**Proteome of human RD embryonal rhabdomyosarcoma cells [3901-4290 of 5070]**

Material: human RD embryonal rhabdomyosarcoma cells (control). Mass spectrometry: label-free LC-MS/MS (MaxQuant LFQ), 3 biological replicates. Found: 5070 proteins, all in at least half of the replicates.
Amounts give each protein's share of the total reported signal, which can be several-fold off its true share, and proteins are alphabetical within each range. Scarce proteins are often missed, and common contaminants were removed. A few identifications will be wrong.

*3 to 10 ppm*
AACS [Q86V21]
AAK1 [Q2M2I8]
ABCB8 [Q9NUT2]
ABCF3 [Q9NUQ8]
ACP6 [Q9NPH0]
ACVR1 [Q04771]
ADA [P00813]
ADPRS [Q9NX46]
AFG2A [Q8NB90]
AGL [P35573]
AGPAT1 [Q99943]
ALDOC [P09972]
ALG11 [Q2TAA5]
ALG3 [Q92685]
AMFR [Q9UKV5]
ANAPC4 [Q9UJX5]
ANAPC5 [Q9UJX4]
AP1S2 [P56377]
APIP [Q96GX9]
ARFGEF1 [Q9Y6D6]
ARFGEF3 [Q5TH69]
ARFIP1 [P53367]
ARFIP2 [P53365]
ARHGEF7 [Q14155]
ARIH1 [Q9Y4X5]
ARL8A [Q96BM9]
ARMC8 [Q8IUR7]
ARSB [P15848]
ASCC1 [Q8N9N2]
ATE1 [O95260]
ATM [Q13315]
ATP6V0A2 [Q9Y487]
B3GALT6 [Q96L58]
B4GAT1 [O43505]
BACC1 [Q8IXM2]
BCL10 [O95999]
BCL2L1 [Q07817]
BOD1L1 [Q8NFC6]
BRD1 [O95696]
BRD7 [Q9NPI1]
BRD8 [Q9H0E9]
BTN2A1 [Q7KYR7]
C5orf24 [Q7Z6I8]
CACTIN [Q8WUQ7]
CALCOCO2 [Q13137]
CAMSAP2 [Q08AD1]
CASC3 [O15234]
CBL [P22681]
CCDC22 [O60826]
CCDC88A [Q3V6T2]
CCDC90B [Q9GZT6]
CCNA2 [P20248]
CCNH [P51946]
CCS [O14618]
CD2AP [Q9Y5K6]
CD46 [P15529]
CDC16 [Q13042]
CDC34 [P49427]
CDCA7 [Q9BWT1]
CDYL [Q9Y232]
CEP55 [Q53EZ4]
CEPT1 [Q9Y6K0]
CERCAM [Q5T4B2]
CFDP1 [Q9UEE9]
CHEK2 [O96017]
CHMP1B [Q7LBR1]
CHMP6 [Q96FZ7]
CMC4 [P56277]
CNOT4 [O95628]
COG2 [Q14746]
COG5 [Q9UP83]
COG7 [P83436]
COL15A1 [P39059]
COX17 [Q14061]
CPVL [Q9H3G5]
CTAG1A [P78358]
CTSS [P25774]
CUTC [Q9NTM9]
CWC27 [Q6UX04]
CXorf38 [Q8TB03]
CZIB [Q9NWV4]
DCAF1 [Q9Y4B6]
DDI2 [Q5TDH0]
DECR2 [Q9NUI1]
DERL2 [Q9GZP9]
DHFR [P00374]
DHX29 [Q7Z478]
DHX38 [Q92620]
DHX57 [Q6P158]
DLGAP5 [Q15398]
DMAC2L [Q99766]
DNPH1 [O43598]
DOCK1 [Q14185]
DPH5 [Q9H2P9]
DPP7 [Q9UHL4]
DSN1 [Q9H410]
EP300 [Q09472]
EPHA7 [Q15375]
ERI1 [Q8IV48]
ERI3 [O43414]
ERMP1 [Q7Z2K6]
EXOG [Q9Y2C4]
EYA3 [Q99504]
FADS3 [Q9Y5Q0]
FAM91A1 [Q658Y4]
FAT1 [Q14517]
FGD4 [Q96M96]
FNBP4 [Q8N3X1]
FNTB [P49356]
FUT11 [Q495W5]
GABPB1 [Q06547]
GALM [Q96C23]
GBP1 [P32455]
GEMIN2 [O14893]
GEMIN4 [P57678]
GFER [P55789]
GINS1 [Q14691]
GINS2 [Q9Y248]
GINS4 [Q9BRT9]
GIT1 [Q9Y2X7]
GNE [Q9Y223]
GOLGA1 [Q92805]
GPATCH11 [Q8N954]
GPATCH8 [Q9UKJ3]
GRK2 [P25098]
GRPEL2 [Q8TAA5]
GSTM2 [P28161]
GUF1 [Q8N442]
HDHD2 [Q9H0R4]
HDHD3 [Q9BSH5]
HEXIM1 [O94992]
HMGN5 [P82970]
HMMR [O75330]
HOMER3 [Q9NSC5]
HS6ST2 [Q96MM7]
HSD17B7 [P56937]
HSPA14 [Q0VDF9]
IFIT5 [Q13325]
IGFBP2 [P18065]
IMPDH1 [P20839]
IRF2BP1 [Q8IU81]
IRF2BP2 [Q7Z5L9]
ITGA11 [Q9UKX5]
ITGB5 [P18084]
JMJD1C [Q15652]
JMJD6 [Q6NYC1]
KCT2 [Q8NC54]
KDM5C/KDM5D [P41229]
KIF23 [Q02241]
KNL1 [Q8NG31]
KNOP1 [Q1ED39]
L3MBTL3 [Q96JM7]
LAMA4 [Q16363]
LAMTOR3 [Q9UHA4]
LANCL2 [Q9NS86]
LDAH [Q9H6V9]
LDB1/LDB2 [Q86U70]
LETMD1 [Q6P1Q0]
LGR5 [O75473]
LRRC57 [Q8N9N7]
MAPK3 [P27361]
MAPK9/MAPK10 [P45984]
MAPKAP1 [Q9BPZ7]
MAPKAPK2 [P49137]
MBD1 [Q9UIS9]
MBD2 [Q9UBB5]
MEAK7 [Q6P9B6]
MED10 [Q9BTT4]
MED18 [Q9BUE0]
MEGF10 [Q96KG7]
MEN1 [O00255]
METTL13 [Q8N6R0]
METTL14 [Q9HCE5]
METTL15 [A6NJ78]
METTL8 [Q9H825]
MICAL1 [Q8TDZ2]
MID1 [O15344]
MLF2 [Q15773]
MLLT11 [Q13015]
MLST8 [Q9BVC4]
MMAA [Q8IVH4]
MPI [P34949]
MPV17L2 [Q567V2]
MRPL52 [Q86TS9]
MRPL54 [Q6P161]
MRPS10 [P82664]
MTF2 [Q9Y483]
MTOR [P42345]
MVB12A [Q96EY5]
MVK [Q03426]
MYCBP2 [O75592]
MYH3 [P11055]
NAB2 [Q15742]
NAGA [P17050]
NDRG1 [Q92597]
NDUFA11 [Q86Y39]
NDUFB3 [O43676]
NDUFB8 [O95169]
NEFM [P07197]
NEK7 [Q8TDX7]
NFKB1 [P19838]
NFRKB [Q6P4R8]
NFYC [Q13952]
NME6 [O75414]
NOA1 [Q8NC60]
NOB1 [Q9ULX3]
NOL3 [O60936]
NOMO1 [Q15155]
NOTCH1 [P46531]
NRBP1 [Q9UHY1]
NSMCE4A [Q9NXX6]
NUBP1 [P53384]
NUSAP1 [Q9BXS6]
NXN [Q6DKJ4]
OPTN [Q96CV9]
OXSM [Q9NWU1]
PAK4 [O96013]
PANX1 [Q96RD7]
PAPSS2 [O95340]
PARD3 [Q8TEW0]
PCYOX1L [Q8NBM8]
PDCD2L [Q9BRP1]
PDCL3 [Q9H2J4]
PDK1 [Q15118]
PDSS2 [Q86YH6]
PDXP [Q96GD0]
PEG10 [Q86TG7]
PGM2L1 [Q6PCE3]
PHF14 [O94880]
PIEZO1 [Q92508]
PIK3C2A [O00443]
PIP4K2B [P78356]
PIP4P1 [Q86T03]
PITHD1 [Q9GZP4]
PKMYT1 [Q99640]
PLAUR [Q03405]
PLGRKT [Q9HBL7]
PM20D2 [Q8IYS1]
PNPLA4 [P41247]
PNPO [Q9NVS9]
POGLUT2 [Q6UW63]
POP7 [O75817]
PPP2R5C [Q13362]
PPP4C [P60510]
PRC1 [O43663]
PSEN2 [P49810]
PSMB8 [P28062]
PTPMT1 [Q8WUK0]
PTPN12 [Q05209]
PTRH1 [Q86Y79]
PTRHD1 [Q6GMV3]
PXMP2 [Q9NR77]
RAB23 [Q9ULC3]
RAB24 [Q969Q5]
RAB31 [Q13636]
RAB4A [P20338]
RABEPK [Q7Z6M1]
RAMAC [Q9BTL3]
RASA3 [Q14644]
RBP1 [P09455]
REPIN1 [Q9BWE0]
RETREG2 [Q8NC44]
RFX1 [P22670]
RGS10 [O43665]
RGS17 [Q9UGC6]
RIGI [O95786]
RIOX1 [Q9H6W3]
RIOX2 [Q8IUF8]
RMND5A [Q9H871]
RNASEH1 [O60930]
RNASEH2B [Q5TBB1]
RNASEH2C [Q8TDP1]
RNF121 [Q9H920]
RNF213 [Q63HN8]
RNF7 [Q9UBF6]
RNGTT [O60942]
RPP40 [O75818]
RPS27L [Q71UM5]
RPS4Y1 [P22090]
RPS6KA5 [O75582]
RSBN1L [Q6PCB5]
RUNX2 [Q13950]
RWDD4 [Q6NW29]
RXRA [P19793]
RYR2 [Q92736]
SAAL1 [Q96ER3]
SACS [Q9NZJ4]
SCGN [O76038]
SCYL1 [Q96KG9]
SDR39U1 [Q9NRG7]
SEPTIN10 [Q9P0V9]
SFT2D3 [Q587I9]
SIX4 [Q9UIU6]
SLC11A2 [P49281]
SLC19A1 [P41440]
SLC25A10 [Q9UBX3]
SLC25A19 [Q9HC21]
SLC25A29 [Q8N8R3]
SLC25A40 [Q8TBP6]
SLC31A1 [O15431]
SLC39A10 [Q9ULF5]
SLFN5 [Q08AF3]
SLU7 [O95391]
SMAD1 [Q15797]
SMAP1 [Q8IYB5]
SMAP2 [Q8WU79]
SMARCAL1 [Q9NZC9]
SPATA20 [Q8TB22]
SPNS1 [Q9H2V7]
SPRYD7 [Q5W111]
SRGAP2/SRGAP2C [O75044]
SS18L1 [O75177]
SSBP3/SSBP2 [Q9BWW4]
ST8SIA4 [Q92187]
STAG1 [Q8WVM7]
STAT6 [P42226]
STIM1 [Q13586]
STX6 [O43752]
STX8 [Q9UNK0]
SUGP1 [Q8IWZ8]
SWAP70 [Q9UH65]
SYF2 [O95926]
SYT1 [P21579]
TACC2 [O95359]
TAF2 [Q6P1X5]
TBC1D24 [Q9ULP9]
TCF12 [Q99081]
TFAP4 [Q01664]
TGFBI [Q15582]
THEM4 [Q5T1C6]
TIMELESS [Q9UNS1]
TIMP1 [P01033]
TJP2 [Q9UDY2]
TKFC [Q3LXA3]
TLK2/TLK1 [Q86UE8]
TLN2 [Q9Y4G6]
TMA16 [Q96EY4]
TMEM11 [P17152]
TMEM179B [Q7Z7N9]
TMEM192 [Q8IY95]
TMF1 [P82094]
TMUB1 [Q9BVT8]
TOR2A [Q5JU69]
TP53I11 [O14683]
TPBG [Q13641]
TPCN1 [Q9ULQ1]
TRAFD1 [O14545]
TRAPPC5 [Q8IUR0]
TRMT5 [Q32P41]
TRMT61B [Q9BVS5]
TSC2 [P49815]
TSEN34 [Q9BSV6]
TSHZ3 [Q63HK5]
TSPAN31/TSPAN13 [Q12999]
TTF2 [Q9UNY4]
TTK [P33981]
TXLNG [Q9NUQ3]
UBE2G1 [P62253]
UBE4B [O95155]
UBP1 [Q9NZI7]
UBR7 [Q8N806]
UNC119B [A6NIH7]
UPF2 [Q9HAU5]
UPF3B [Q9BZI7]
USE1 [Q9NZ43]
USP13 [Q92995]
USP19 [O94966]
UXS1 [Q8NBZ7]
UXT [Q9UBK9]
VARS2 [Q5ST30]
VAV2 [P52735]
VAV3 [Q9UKW4]
VCAN [P13611]
VPS11 [Q9H270]
VPS25 [Q9BRG1]
VPS36 [Q86VN1]
VPS53 [Q5VIR6]
VTI1B [Q9UEU0]
WASHC2A/WASHC2C [Q641Q2]
WASHC3 [Q9Y3C0]
WDR55 [Q9H6Y2]
XRN1 [Q8IZH2]
YJU2 [Q9BW85]
ZEB1 [P37275]
ZNF143 [P52747]
ZNF148 [Q9UQR1]
ZNF346 [Q9UL40]
ZNF428 [Q96B54]
ZNF644 [Q9H582]
ZNF664 [Q8N3J9]